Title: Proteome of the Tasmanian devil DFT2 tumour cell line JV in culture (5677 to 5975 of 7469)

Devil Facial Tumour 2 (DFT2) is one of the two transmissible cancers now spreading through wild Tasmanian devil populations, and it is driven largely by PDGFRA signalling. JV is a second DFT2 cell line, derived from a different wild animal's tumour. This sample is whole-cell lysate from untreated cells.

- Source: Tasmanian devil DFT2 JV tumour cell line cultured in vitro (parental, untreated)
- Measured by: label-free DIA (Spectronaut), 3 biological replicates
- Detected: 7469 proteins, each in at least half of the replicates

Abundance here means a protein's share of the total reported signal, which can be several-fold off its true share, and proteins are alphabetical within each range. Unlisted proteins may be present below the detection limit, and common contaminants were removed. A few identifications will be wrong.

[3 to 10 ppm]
Gene,Description
A0A7N4NIB1,5-hydroxyisourate hydrolase
A0A7N4NIU6,Pleckstrin homology domain containing A4
A0A7N4P068,Golgin subfamily A member 7/ERF4 domain-containing protein
A0A7N4P2D4,Latent transforming growth factor beta binding protein 3
A0A7N4PE29,PDZ domain-containing protein
A0A7N4PGZ4,Eukaryotic translation initiation factor 4E nuclear import factor 1
A0A7N4PQK2,Serine-threonine/tyrosine-protein kinase catalytic domain-containing protein
A0A7N4PSI0,KRAB domain-containing protein
A0A7N4V575,C3H1-type domain-containing protein
ABCC4,ATP binding cassette subfamily C member 4
ABCC9,ATP binding cassette subfamily C member 9
ACOT7,Acyl-CoA thioesterase 7
ACOX2,Acyl-coenzyme A oxidase
ACVR1,Serine/threonine-protein kinase receptor
ALG2,"Alpha-1,3/1,6-mannosyltransferase ALG2"
AMMECR1,AMMECR1 domain-containing protein
ANGEL2,Angel homolog 2
ANKRD22,Ankyrin repeat domain 22
ANKRD54,Ankyrin repeat domain 54
ANKZF1,Ankyrin repeat and zinc finger peptidyl tRNA hydrolase 1
AP4B1,AP complex subunit beta
APBB2,Amyloid beta precursor protein binding family B member 2
ARG2,Arginase
ARHGAP31,Rho GTPase activating protein 31
ASB7,Ankyrin repeat and SOCS box containing 7
ASH1L,ASH1 like histone lysine methyltransferase
ATAD2,ATPase family AAA domain containing 2
ATG16L2,Autophagy related 16 like 2
BAP1,ubiquitinyl hydrolase 1
BCAS3,BCAS3 microtubule associated cell migration factor
BET1L,t-SNARE coiled-coil homology domain-containing protein
BLTP3A,UHRF1 binding protein 1
BMI1,"BMI1 proto-oncogene, polycomb ring finger"
BMP1,Metalloendopeptidase
BMPR2,receptor protein serine/threonine kinase
BOK,BCL2 family apoptosis regulator BOK
BRD1,Bromodomain containing 1
BSDC1,BSD domain containing 1
C1H12orf43,Protein CUSTOS
C1QTNF3,C1q and TNF related 3
CACNA2D2,Calcium voltage-gated channel auxiliary subunit alpha2delta 2
CAPNS2,Calpain small subunit 2
CCDC137,Coiled-coil domain containing 137
CCNL1,Cyclin L1
CCNT1,Cyclin-T1
CCPG1,Cell cycle progression 1
CDK2AP1,Cyclin dependent kinase 2 associated protein 1
CEP112,Centrosomal protein 112
CEP131,Centrosomal protein 131
CHD3,DNA helicase
CHURC1,Protein Churchill
CISD3,CDGSH iron sulfur domain 3
CLASRP,CLK4 associating serine/arginine rich protein
CLIC2,Chloride intracellular channel protein
CLK3,CDC like kinase 3
CNOT6,poly(A)-specific ribonuclease
CRCP,DNA-directed RNA polymerase III subunit RPC9
CRYBG3,Beta/gamma crystallin 'Greek key' domain-containing protein
CXXC5,CXXC finger protein 5
CYB5R1,NADH-cytochrome b5 reductase
DAAM2,Dishevelled associated activator of morphogenesis 2
DCAF5,DDB1 and CUL4 associated factor 5
DDX55,ATP-dependent RNA helicase
DENND2B,DENN domain containing 2B
DGCR8,DGCR8 microprocessor complex subunit
DNAJB5,DnaJ heat shock protein family (Hsp40) member B5
DNAJC25,DnaJ homolog subfamily C member 25
DNASE1L1,Deoxyribonuclease
DOCK11,Dedicator of cytokinesis 11
DOLK,dolichol kinase
DOLPP1,Dolichyldiphosphatase
DUS2,Dihydrouridine synthase 2
DUSP19,Dual specificity phosphatase 19
DYNC2H1,Dynein cytoplasmic 2 heavy chain 1
EDNRB,Endothelin receptor type B
EEF2KMT,FAM86 N-terminal domain-containing protein
EHBP1,EH domain binding protein 1
ELF2,E74 like ETS transcription factor 2
ELK3,ETS transcription factor ELK3
ELMOD2,ELMO domain containing 2
ENTPD6,Ectonucleoside triphosphate diphosphohydrolase 6
EOGT,EGF domain specific O-linked N-acetylglucosamine transferase
ERCC4,"ERCC excision repair 4, endonuclease catalytic subunit"
ERCC5,"ERCC excision repair 5, endonuclease"
EZH2,Histone-lysine N-methyltransferase EZH2
F10,Coagulation factor X
FAM107B,Family with sequence similarity 107 member B
FAM32A,Protein FAM32A
FAS,Tumor necrosis factor receptor superfamily member 6
FBXO4,F-box protein 4
FBXO42,F-box protein 42
FGFRL1,Fibroblast growth factor receptor like 1
FILIP1L,Filamin A interacting protein 1 like
FKBP14,peptidylprolyl isomerase
FUNDC1,FUN14 domain containing 1
FUT8,"Alpha-(1,6)-fucosyltransferase"
G3VCT0,Ribosome binding factor A
G3VDS5,Ig-like domain-containing protein
G3VXC6,Lipid droplet-associated hydrolase
G3WA88,Uncharacterized protein
GAN,Gigaxonin
GGT5,Gamma-glutamyltransferase 5
GLCE,heparosan-N-sulfate-glucuronate 5-epimerase
GNG5,Guanine nucleotide-binding protein subunit gamma
GNPTAB,N-acetylglucosamine-1-phosphate transferase subunits alpha and beta
GOLM2,Golgi membrane protein 2
GPC6,Glypican 6
GRPEL2,"GrpE like 2, mitochondrial"
GTF3C5,General transcription factor IIIC subunit 5
GTPBP10,GTP binding protein 10
HEATR6,HEAT repeat-containing protein 6
HECTD3,HECT domain E3 ubiquitin protein ligase 3
HELQ,"Helicase, POLQ like"
HOMER3,Homer scaffold protein 3
HOXD8,Homeobox D8
HTRA1,HtrA serine peptidase 1
HYDIN,HYDIN axonemal central pair apparatus protein
ICMT,Protein-S-isoprenylcysteine O-methyltransferase
INO80C,Vps72/YL1 C-terminal domain-containing protein
INPP5F,Inositol polyphosphate-5-phosphatase F
IPO8,Importin 8
ITGB3,Integrin beta
JUP,Junction plakoglobin
KDM1B,Lysine demethylase 1B
KEAP1,Kelch-like ECH-associated protein 1
KHDC4,KH homology domain-containing protein 4
KLF13,Kruppel like factor 13
LACC1,Laccase domain containing 1
LARP4B,HTH La-type RNA-binding domain-containing protein
LIMK2,LIM domain kinase 2
LIX1L,Limb and CNS expressed 1 like
LMTK2,Protein kinase domain-containing protein
LOC100918039,tRNA 4-demethylwyosine synthase (AdoMet-dependent)
LOC100918570,Envelope protein pan-Mars-Env2
LOC100918963,Unc-13 homolog B
LOC100924752,Cytochrome c oxidase copper chaperone COX11
LOC100929391,BTB domain-containing protein
LOC111720122,Zinc finger protein 260-like
LOC116420621,Cell division cycle associated 3
LRBA,LPS responsive beige-like anchor protein
LRRC8C,Leucine rich repeat containing 8 VRAC subunit C
LRSAM1,Leucine rich repeat and sterile alpha motif containing 1
LYSMD1,LysM domain-containing protein
MAP3K2,Mitogen-activated protein kinase kinase kinase 2
MAPK8IP3,Mitogen-activated protein kinase 8 interacting protein 3
MARK1,non-specific serine/threonine protein kinase
MAT1A,S-adenosylmethionine synthase
MDM1,Nuclear protein MDM1
METTL17,Methyltransferase like 17
METTL4,"Methyltransferase 4, N6-adenosine"
MFN2,Mitofusin 2
MFSD5,Molybdate-anion transporter
MIB1,RING-type E3 ubiquitin transferase
MINPP1,Multiple inositol polyphosphate phosphatase 1
MLLT3,MLLT3 super elongation complex subunit
MPHOSPH8,Chromo domain-containing protein
MRM2,Mitochondrial rRNA methyltransferase 2
MRPL57,Mitochondrial ribosomal protein L57
MRPS18C,Mitochondrial ribosomal protein S18C
MRTFB,Myocardin related transcription factor B
MTFR1,Mitochondrial fission regulator
MTMR14,Myotubularin related protein 14
MTURN,Maturin
MYO5C,Myosin VC
NBEA,Neurobeachin
NCEH1,Neutral cholesterol ester hydrolase 1
nd2,NADH-ubiquinone oxidoreductase chain 2
NDUFAF3,NADH dehydrogenase [ubiquinone] 1 alpha subcomplex assembly factor 3
NFX1,"Nuclear transcription factor, X-box binding 1"
NFYA,Nuclear transcription factor Y subunit
NISCH,Nischarin
NKD1,Protein naked cuticle homolog
NME7,DM10 domain-containing protein
NOL4L,Nucleolar protein 4 like
NOTCH2,Notch receptor 2
NRCAM,Neuronal cell adhesion molecule
NT5C3A,5'-nucleotidase
NUAK1,NUAK family kinase 1
ORC5,Origin recognition complex subunit 5
ORMDL2,ORM1-like protein
PAIP2,Poly(A) binding protein interacting protein 2
PALS1,Protein PALS1
PAOX,Polyamine oxidase
PEX3,Peroxisomal assembly protein PEX3
PEX7,Peroxin-7
PFKFB3,6-phosphofructo-2-kinase domain-containing protein
PGBD1,SCAN box domain-containing protein
PHF12,PHD finger protein 12
PHF3,PHD finger protein 3
PI4KB,Phosphatidylinositol 4-kinase beta
PIAS4,Protein inhibitor of activated STAT 4
PIGH,Phosphatidylinositol glycan anchor biosynthesis class H
PIGO,GPI ethanolamine phosphate transferase 3
PIGQ,Phosphatidylinositol glycan anchor biosynthesis class Q
PIP4K2C,Phosphatidylinositol-5-phosphate 4-kinase type 2 gamma
PITPNM2,Phosphatidylinositol transfer protein membrane associated 2
PLA2G6,phospholipase A2
PLEKHM2,Pleckstrin homology and RUN domain containing M2
PLLP,Plasmolipin
POLD3,DNA polymerase delta subunit 3
POLR1F,DNA-directed RNA polymerase subunit
POLR2J,DNA-directed RNA polymerase RBP11-like dimerisation domain-containing protein
POMP,Proteasome maturation protein
POP5,Ribonuclease P/MRP protein subunit POP5
PPP1R11,E3 ubiquitin-protein ligase PPP1R11
PRKAB1,Protein kinase AMP-activated non-catalytic subunit beta 1
PSEN2,Presenilin
R3HCC1L,R3H domain and coiled-coil containing 1 like
RAB27B,small monomeric GTPase
RAB43,"RAB43, member RAS oncogene family"
RALGAPA1,Rap-GAP domain-containing protein
RAPGEF1,Rap guanine nucleotide exchange factor 1
RARA,Retinoic acid receptor alpha
RARG,Retinoic acid receptor gamma
RARS2,arginine--tRNA ligase
RASSF2,Ras association domain family member 2
RASSF3,Ras association domain family member 3
RC3H1,RING-type E3 ubiquitin transferase
RCOR3,REST corepressor 3
RDH10,Retinol dehydrogenase 10
RERE,Arginine-glutamic acid dipeptide repeats
RREB1,Ras responsive element binding protein 1
RRN3,"RRN3 homolog, RNA polymerase I transcription factor"
RRP36,rRNA biogenesis protein RRP36
SAAL1,Protein SAAL1
SDK1,Sidekick cell adhesion molecule 1
SELENOW,Selenoprotein W
SENP1,SUMO specific peptidase 1
SH3BP1,SH3 domain binding protein 1
SH3BP2,SH3 domain binding protein 2
SHROOM2,Shroom family member 2
SHROOM4,Shroom family member 4
SIK3,non-specific serine/threonine protein kinase
SIPA1L1,Signal induced proliferation associated 1 like 1
SLC25A15,Solute carrier family 25 member 15
SLC26A6,Solute carrier family 26 member 6
SLC30A6,Solute carrier family 30 member 6
SLC31A1,Copper transport protein
SLC4A7,Anion exchange protein
SLMAP,Sarcolemma associated protein
SMAD3,Mothers against decapentaplegic homolog
SMAD4,Mothers against decapentaplegic homolog
SMG7,Nonsense-mediated mRNA decay factor
SMYD2,N-lysine methyltransferase SMYD2
SORBS3,Sorbin and SH3 domain containing 3
SP3,Sp3 transcription factor
SPTB,Spectrin beta chain
SPTY2D1,Protein SPT2 homolog
ST3GAL1,"ST3 beta-galactoside alpha-2,3-sialyltransferase 1"
STYX,Serine/threonine/tyrosine interacting protein
SUFU,Suppressor of fused homolog
SUPT7L,"SPT7 like, STAGA complex subunit gamma"
SYNJ2,phosphoinositide 5-phosphatase
TADA2B,Transcriptional adapter
TADA3,Transcriptional adapter 3
TANC1,"Tetratricopeptide repeat, ankyrin repeat and coiled-coil containing 1"
TANK,TRAF family member associated NFKB activator
TASOR2,DUF3715 domain-containing protein
TATDN3,TatD DNase domain containing 3
TBC1D24,TBC1 domain family member 24
TBC1D7,TBC1 domain family member 7
TCAIM,"T cell activation inhibitor, mitochondrial"
TDP1,Tyrosyl-DNA phosphodiesterase 1
TECPR2,Tectonin beta-propeller repeat containing 2
TEPSIN,TEPSIN adaptor related protein complex 4 accessory protein
TERF1,Telomeric repeat-binding factor
TEX30,KANL3/Tex30 alpha/beta hydrolase-like domain-containing protein
TGFB1,TGF-beta family profile domain-containing protein
THAP11,THAP domain containing 11
THBS1,Thrombospondin 1
THBS3,Thrombospondin 3
TMCC1,Transmembrane and coiled-coil domain family 1
TMEM126B,Transmembrane protein 126B
TMEM129,"Transmembrane protein 129, E3 ubiquitin ligase"
TMEM69,Transmembrane protein 69
TNIP1,TNFAIP3 interacting protein 1
TOR4A,Torsin family 4 member A
TPK1,Thiamine pyrophosphokinase
TRAF3IP1,TRAF3 interacting protein 1
TRAM2,Translocating chain-associated membrane protein
TRAPPC10,TRAPP II complex TRAPPC10 C-terminal domain-containing protein
TRIM41,Tripartite motif containing 41
TRPC4AP,Transient receptor potential cation channel subfamily C member 4 associated protein
TSC22D4,TSC22 domain family member 4
TTF1,Myb-like domain-containing protein
TTI2,TELO2 interacting protein 2
UACA,Uveal autoantigen with coiled-coil domains and ankyrin repeats
UBTD2,Ubiquitin domain containing 2
USP30,Ubiquitin carboxyl-terminal hydrolase
UTP23,UTP23 small subunit processome component
VWF,von Willebrand factor
WBP4,WW domain binding protein 4
WDR35,WD repeat-containing protein 35
WDR89,WD repeat-containing protein 89
ZDHHC20,Palmitoyltransferase
ZFYVE27,Protrudin
ZFYVE9,Zinc finger FYVE domain-containing protein
ZNF362,C2H2-type domain-containing protein
ZNF618,Zinc finger protein 618